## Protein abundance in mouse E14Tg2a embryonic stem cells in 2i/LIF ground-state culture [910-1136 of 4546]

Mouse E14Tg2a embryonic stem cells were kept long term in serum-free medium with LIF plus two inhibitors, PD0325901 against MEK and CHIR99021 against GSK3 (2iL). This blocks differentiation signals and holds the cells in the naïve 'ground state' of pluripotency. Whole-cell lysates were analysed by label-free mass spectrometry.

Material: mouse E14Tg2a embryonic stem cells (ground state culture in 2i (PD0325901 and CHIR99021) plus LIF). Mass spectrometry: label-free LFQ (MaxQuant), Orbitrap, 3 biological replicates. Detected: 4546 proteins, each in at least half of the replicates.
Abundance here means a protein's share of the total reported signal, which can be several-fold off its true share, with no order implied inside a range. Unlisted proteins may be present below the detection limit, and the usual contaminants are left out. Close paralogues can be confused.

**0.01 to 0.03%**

| Symbol | Protein id | Protein |
| --- | --- | --- |
| Abcf1 | Q6P542 | ATP-binding cassette sub-family F member 1 |
| Acsf2 | Q8VCW8 | Medium-chain acyl-CoA ligase ACSF2, mitochondrial |
| Adprh | P54923 | ADP-ribosylhydrolase ARH1 |
| Ago2 | Q8CJG0 | Protein argonaute-2 |
| Akap1 | O08715 | A-kinase anchor protein 1, mitochondrial |
| Akap8 | Q9DBR0 | A-kinase anchor protein 8 |
| Aldh16a1 | Q571I9 | Aldehyde dehydrogenase family 16 member A1 |
| Aldh18a1 | Q9Z110 | Delta-1-pyrroline-5-carboxylate synthase |
| Anp32e | P97822 | Acidic leucine-rich nuclear phosphoprotein 32 family member E |
| Ap1b1 | O35643 | AP-1 complex subunit beta-1 |
| Ap1g1 | P22892 | AP-1 complex subunit gamma-1 |
| Ap2a2 | P17427 | AP-2 complex subunit alpha-2 |
| Ap2m1 | P84091 | AP-2 complex subunit mu |
| Ap3b1 | Q9Z1T1 | AP-3 complex subunit beta-1 |
| Arhgap1 | Q5FWK3 | Rho GTPase-activating protein 1 |
| Arhgef18 | Q6P9R4 | Rho guanine nucleotide exchange factor 18 |
| Arpc4 | P59999 | Actin-related protein 2/3 complex subunit 4 |
| Atad3a | Q925I1 | ATPase family AAA domain-containing protein 3A |
| Atp13a1 | Q9EPE9 | Endoplasmic reticulum transmembrane helix translocase |
| Atp1b1 | P14094 | Sodium/potassium-transporting ATPase subunit beta-1 |
| Atp5f1d | Q9D3D9 | ATP synthase F(1) complex subunit delta, mitochondrial |
| Atp5mg | Q9CPQ8 | ATP synthase F(0) complex subunit g, mitochondrial |
| Bag6 | Q9Z1R2 | Large proline-rich protein BAG6 |
| Banf1 | O54962 | Barrier-to-autointegration factor |
| Baz1b | Q9Z277 | Tyrosine-protein kinase BAZ1B |
| Bms1 | Q6PGF5 | BMS1 homolog, ribosome assembly protein (Yeast) |
| Bpnt1 | Q9Z0S1 | 3'(2'),5'-bisphosphate nucleotidase 1 |
| Brd2 | Q7JJ13 | Bromodomain-containing protein 2 |
| Bsg | P18572 | Basigin |
| Casp3 | P70677 | Caspase-3 |
| Ccnb1 | P24860 | G2/mitotic-specific cyclin-B1 |
| Cfdp1 | O88271 | Craniofacial development protein 1 |
| Chchd3 | Q9CRB9 | MICOS complex subunit Mic19 |
| Cherp | Q8CGZ0 | Calcium homeostasis endoplasmic reticulum protein |
| Chordc1 | Q9D1P4 | Cysteine and histidine-rich domain-containing protein 1 |
| Clic1 | Q9Z1Q5 | Chloride intracellular channel protein 1 |
| Clta | O08585 | Clathrin light chain A |
| Cops2 | P61202 | COP9 signalosome complex subunit 2 |
| Coro1b | Q9WUM3 | Coronin-1B |
| Cpsf6 | Q6NVF9 | Cleavage and polyadenylation specificity factor subunit 6 |
| Crnkl1 | P63154 | Crooked neck-like protein 1 |
| Csrp1 | P97315 | Cysteine and glycine-rich protein 1 |
| Cul2 | Q9D4H8 | Cullin-2 |
| Cyb5a | P56395 | Cytochrome b5 |
| Dbnl | Q62418 | Drebrin-like protein |
| Dcakd | Q8BHC4 | Dephospho-CoA kinase domain-containing protein |
| Dcps | Q9DAR7 | m7GpppX diphosphatase |
| Dctn1 | O08788 | Dynactin subunit 1 |
| Ddx27 | Q921N6 | Probable ATP-dependent RNA helicase DDX27 |
| Ddx3y | Q62095 | ATP-dependent RNA helicase DDX3Y |
| Ddx47 | Q9CWX9 | Probable ATP-dependent RNA helicase DDX47 |
| Dhfr | P00375 | Dihydrofolate reductase |
| Dnajc13 | G3X922 | DnaJ heat shock protein family (Hsp40) member C13 |
| Dnajc2 | P54103 | DnaJ homolog subfamily C member 2 |
| Dnm2 | P39054 | Dynamin-2 |
| Dppa5a | Q9CQS7 | Developmental pluripotency-associated protein 5A |
| Dync1li1 | Q8R1Q8 | Cytoplasmic dynein 1 light intermediate chain 1 |
| Edf1 | Q9JMG1 | Endothelial differentiation-related factor 1 |
| Eif1ax | Q8BMJ3 | Eukaryotic translation initiation factor 1A, X-chromosomal |
| Eif2b3 | B1AUN2 | Translation initiation factor eIF2B subunit gamma |
| Eif2b5 | Q8CHW4 | Translation initiation factor eIF2B subunit epsilon |
| Elac2 | Q80Y81 | Zinc phosphodiesterase ELAC protein 2 |
| Eloc | P83940 | Elongin-C |
| Elp2 | Q91WG4 | Elongator complex protein 2 |
| Emd | O08579 | Emerin |
| Eml4 | Q3UMY5 | Echinoderm microtubule-associated protein-like 4 |
| Enah | Q03173 | Protein enabled homolog |
| Esrrb | Q61539 | Steroid hormone receptor ERR2 |
| Exosc10 | P56960 | Exosome complex component 10 |
| Fam136a | Q9CR98 | Protein FAM136A |
| Fkbp5 | Q64378 | Peptidyl-prolyl cis-trans isomerase FKBP5 |
| G6pdx | Q00612 | Glucose-6-phosphate 1-dehydrogenase X |
| Gar1 | Q9CY66 | H/ACA ribonucleoprotein complex subunit 1 |
| Gatad2a | Q8CHY6 | Transcriptional repressor p66 alpha |
| Gclm | O09172 | Glutamate--cysteine ligase regulatory subunit |
| Gfm1 | Q8K0D5 | Elongation factor G, mitochondrial |
| Gps1 | Q99LD4 | COP9 signalosome complex subunit 1 |
| Grb2 | Q60631 | Growth factor receptor-bound protein 2 |
| Grhpr | Q91Z53 | Glyoxylate reductase/hydroxypyruvate reductase |
| Gtf2i | Q9ESZ8 | General transcription factor II-I |
| Hadh | Q61425 | Hydroxyacyl-coenzyme A dehydrogenase, mitochondrial |
| Hadhb | Q99JY0 | Trifunctional enzyme subunit beta, mitochondrial |
| Hars1 | Q61035 | Histidine--tRNA ligase, cytoplasmic |
| Hdac2 | P70288 | Histone deacetylase 2 |
| Hebp1 | Q9R257 | Heme-binding protein 1 |
| Hmga1 | P17095 | High mobility group protein HMG-I/HMG-Y |
| Hnrnpll | Q921F4 | Heterogeneous nuclear ribonucleoprotein L-like |
| Hnrnpr | Q8VHM5 | Heterogeneous nuclear ribonucleoprotein Q |
| Hnrnpul1 | Q8VDM6 | Heterogeneous nuclear ribonucleoprotein U-like protein 1 |
| Hsd17b12 | O70503 | Very-long-chain 3-oxoacyl-CoA reductase |
| Hspbap1 | Q8BK58 | HSPB1-associated protein 1 |
| Iars2 | Q8BIJ6 | Isoleucine--tRNA ligase, mitochondrial |
| Idh3g | P70404 | Isocitrate dehydrogenase [NAD] subunit gamma 1, mitochondrial |
| Igf2bp2 | Q5SF07 | Insulin-like growth factor 2 mRNA-binding protein 2 |
| Igf2r | Q07113 | Cation-independent mannose-6-phosphate receptor |
| Impa2 | Q91UZ5 | Inositol monophosphatase 2 |
| Ipo4 | Q8VI75 | Importin-4 |
| Ipo9 | Q91YE6 | Importin-9 |
| Jpt2 | Q6PGH2 | Jupiter microtubule associated homolog 2 |
| Kat7 | Q5SVQ0 | Histone acetyltransferase KAT7 |
| Kdm1a | Q6ZQ88 | Lysine-specific histone demethylase 1A |
| Kif2c | Q922S8 | Kinesin-like protein KIF2C |
| Las1l | A2BE28 | Ribosomal biogenesis protein LAS1L |
| Lman1 | Q9D0F3 | Protein ERGIC-53 |
| Lrpap1 | P55302 | Alpha-2-macroglobulin receptor-associated protein |
| Lrrc47 | Q505F5 | Leucine-rich repeat-containing protein 47 |
| Lsm4 | Q9QXA5 | U6 snRNA-associated Sm-like protein LSm4 |
| Lta4h | P24527 | Leukotriene A-4 hydrolase |
| Luc7l3 | Q5SUF2 | Luc7-like protein 3 |
| Lyar | Q08288 | Cell growth-regulating nucleolar protein |
| Mapre1 | Q61166 | Microtubule-associated protein RP/EB family member 1 |
| Marcksl1 | P28667 | MARCKS-related protein |
| Mlec | Q6ZQI3 | Malectin |
| Morc3 | F7BJB9 | MORC family CW-type zinc finger protein 3 |
| Naa25 | Q8BWZ3 | N-alpha-acetyltransferase 25, NatB auxiliary subunit |
| Nae1 | Q8VBW6 | NEDD8-activating enzyme E1 regulatory subunit |
| Nampt | Q99KQ4 | Nicotinamide phosphoribosyltransferase |
| Nap1l4 | Q78ZA7 | Nucleosome assembly protein 1-like 4 |
| Ncapg | E9PWG6 | Non-SMC condensin I complex, subunit G |
| Ndufv1 | Q91YT0 | NADH dehydrogenase [ubiquinone] flavoprotein 1, mitochondrial |
| Nfatc2ip | O09130 | NFATC2-interacting protein |
| Nipsnap1 | O55125 | Protein NipSnap homolog 1 |
| Nit2 | Q9JHW2 | Omega-amidase NIT2 |
| Nob1 | Q8BW10 | RNA-binding protein NOB1 |
| Noc2l | Q9WV70 | Nucleolar complex protein 2 homolog |
| Nrdc | Q8BHG1 | Nardilysin |
| Nup107 | Q8BH74 | Nuclear pore complex protein Nup107 |
| Nup153 | E9Q3G8 | Nuclear pore complex protein Nup153 |
| Ogdhl | E9Q7L0 | 2-oxoglutarate dehydrogenase-like, mitochondrial |
| Ogt | Q8CGY8 | UDP-N-acetylglucosamine--peptide N-acetylglucosaminyltransferase 110 kDa subunit |
| Ostf1 | Q62422 | Osteoclast-stimulating factor 1 |
| Oxct1 | Q9D0K2 | Succinyl-CoA:3-ketoacid coenzyme A transferase 1, mitochondrial |
| Pcm1 | Q9R0L6 | Pericentriolar material 1 protein |
| Pdap1 | Q3UHX2 | 28 kDa heat- and acid-stable phosphoprotein |
| Pdlim1 | O70400 | PDZ and LIM domain protein 1 |
| Pfdn2 | O70591 | Prefoldin subunit 2 |
| Pitpnb | P53811 | Phosphatidylinositol transfer protein beta isoform |
| Plekhf1 | Q3TB82 | Pleckstrin homology domain-containing family F member 1 |
| Pml | Q60953 | Protein PML |
| Pmpca | Q9DC61 | Mitochondrial-processing peptidase subunit alpha |
| Pnp | P23492 | Purine nucleoside phosphorylase |
| Pnpt1 | Q8K1R3 | Polyribonucleotide nucleotidyltransferase 1, mitochondrial |
| Polr1a | O35134 | DNA-directed RNA polymerase I subunit RPA1 |
| Polr2e | Q80UW8 | DNA-directed RNA polymerases I, II, and III subunit RPABC1 |
| Polr2h | Q923G2 | DNA-directed RNA polymerases I, II, and III subunit RPABC3 |
| Ppp1ca | P62137 | Serine/threonine-protein phosphatase PP1-alpha catalytic subunit |
| Ppp1r12a | Q9DBR7 | Protein phosphatase 1 regulatory subunit 12A |
| Ppp6r3 | Q922D4 | Serine/threonine-protein phosphatase 6 regulatory subunit 3 |
| Prkcsh | O08795 | Glucosidase 2 subunit beta |
| Prpf31 | Q8CCF0 | U4/U6 small nuclear ribonucleoprotein Prp31 |
| Prpf40a | Q9R1C7 | Pre-mRNA-processing factor 40 homolog A |
| Psmd5 | Q8BJY1 | 26S proteasome non-ATPase regulatory subunit 5 |
| Pspc1 | Q8R326 | Paraspeckle component 1 |
| Rab14 | Q91V41 | Ras-related protein Rab-14 |
| Rab5c | P35278 | Ras-related protein Rab-5C |
| Rab6a | P35279 | Ras-related protein Rab-6A |
| Ralbp1 | Q62172 | RalA-binding protein 1 |
| Ranbp3 | Q9CT10 | Ran-binding protein 3 |
| Rap1b | Q99JI6 | Ras-related protein Rap-1b |
| Raver1 | Q9CW46 | Ribonucleoprotein PTB-binding 1 |
| Rbm8a | Q9CWZ3 | RNA-binding protein 8A |
| Rbpms | Q9WVB0 | RNA-binding protein with multiple splicing |
| Rcn1 | Q05186 | Reticulocalbin-1 |
| Rdx | P26043 | Radixin |
| Rfc2 | Q9WUK4 | Replication factor C subunit 2 |
| Rfc5 | Q9D0F6 | Replication factor C subunit 5 |
| Rpl22l1 | Q9D7S7 | Ribosomal protein eL22-like 1 |
| Rps27l | Q6ZWY3 | Small ribosomal subunit protein eS27-like |
| Rrbp1 | Q99PL5 | Ribosome-binding protein 1 |
| Rrm2 | P11157 | Ribonucleoside-diphosphate reductase subunit M2 |
| Rrp1b | Q91YK2 | Ribosomal RNA processing protein 1 homolog B |
| Rrp9 | Q91WM3 | U3 small nucleolar RNA-interacting protein 2 |
| Rrs1 | Q9CYH6 | Ribosome biogenesis regulatory protein homolog |
| Samm50 | Q8BGH2 | Sorting and assembly machinery component 50 homolog |
| Sap18 | O55128 | Histone deacetylase complex subunit SAP18 |
| Sart1 | Q9Z315 | U4/U6.U5 tri-snRNP-associated protein 1 |
| Sart3 | Q9JLI8 | Spliceosome associated factor 3, U4/U6 recycling protein |
| Sdhb | Q9CQA3 | Succinate dehydrogenase [ubiquinone] iron-sulfur subunit, mitochondrial |
| Sec13 | Q9D1M0 | Protein SEC13 homolog |
| Sec61a1 | P61620 | Protein transport protein Sec61 subunit alpha isoform 1 |
| Septin9 | Q80UG5 | Septin-9 |
| Smarcad1 | Q04692 | SWI/SNF-related matrix-associated actin-dependent regulator of chromatin subfamily A containing DEAD/H box 1 |
| Snrpb2 | Q9CQI7 | U2 small nuclear ribonucleoprotein B'' |
| Snw1 | Q9CSN1 | SNW domain-containing protein 1 |
| Son | Q9QX47 | Protein SON |
| Srpk1 | O70551 | SRSF protein kinase 1 |
| Srrm1 | Q52KI8 | Serine/arginine repetitive matrix protein 1 |
| Srsf5 | O35326 | Serine/arginine-rich splicing factor 5 |
| Ssbp1 | Q9CYR0 | Single-stranded DNA-binding protein, mitochondrial |
| Stat3 | P42227 | Signal transducer and activator of transcription 3 |
| Stmn1 | P54227 | Stathmin |
| Supt6h | Q62383 | Transcription elongation factor SPT6 |
| Tbca | P48428 | Tubulin-specific chaperone A |
| Tbcb | Q9D1E6 | Tubulin-folding cofactor B |
| Tbrg4 | Q91YM4 | FAST kinase domain-containing protein 4 |
| Tex10 | Q3URQ0 | Testis-expressed protein 10 |
| Tigar | Q8BZA9 | Fructose-2,6-bisphosphatase TIGAR |
| Timm13 | P62075 | Mitochondrial import inner membrane translocase subunit Tim13 |
| Timm44 | O35857 | Mitochondrial import inner membrane translocase subunit TIM44 |
| Timm50 | Q9D880 | Mitochondrial import inner membrane translocase subunit TIM50 |
| Tomm40 | Q9QYA2 | Mitochondrial import receptor subunit TOM40 homolog |
| Tpd52 | Q62393 | Tumor protein D52 |
| Tpm4 | Q6IRU2 | Tropomyosin alpha-4 chain |
| Trim24 | Q64127 | Transcription intermediary factor 1-alpha |
| Tsr1 | Q5SWD9 | Pre-rRNA-processing protein TSR1 homolog |
| Ttll12 | Q3UDE2 | Tubulin--tyrosine ligase-like protein 12 |
| Ttn | A2ASS6 | Titin |
| Twf1 | Q91YR1 | Twinfilin-1 |
| Txndc5 | Q91W90 | Thioredoxin domain-containing protein 5 |
| Ubap2 | Q91VX2 | Ubiquitin-associated protein 2 |
| Ube2d3 | P61079 | Ubiquitin-conjugating enzyme E2 D3 |
| Ube4b | Q9ES00 | Ubiquitin conjugation factor E4 B |
| Uchl3/Uchl4 | Q9JKB1 | Ubiquitin carboxyl-terminal hydrolase isozyme L3 |
| Uchl5 | Q9WUP7 | Ubiquitin carboxyl-terminal hydrolase isozyme L5 |
| Uqcrfs1 | Q9CR68 | Cytochrome b-c1 complex subunit Rieske, mitochondrial |
| Usp39 | Q3TIX9 | Ubiquitin carboxyl-terminal hydrolase 39 |
| Utp14a | Q640M1 | U3 small nucleolar RNA-associated protein 14 homolog A |
| Vbp1 | P61759 | Prefoldin subunit 3 |
| Wars1 | P32921 | Tryptophan--tRNA ligase, cytoplasmic |
| Wdr75 | Q3U821 | WD repeat-containing protein 75 |
| Wdr77 | Q99J09 | Methylosome protein WDR77 |
| Wdr82 | Q8BFQ4 | WD repeat-containing protein 82 |
| Xpo7 | Q9EPK7 | Exportin-7 |
| Xrcc5 | P27641 | X-ray repair cross-complementing protein 5 |
| Xrn2 | Q9DBR1 | 5'-3' exoribonuclease 2 |
| Ythdf3 | Q8BYK6 | YTH domain-containing family protein 3 |
| Znf638 | Q61464 | Zinc finger protein 638 |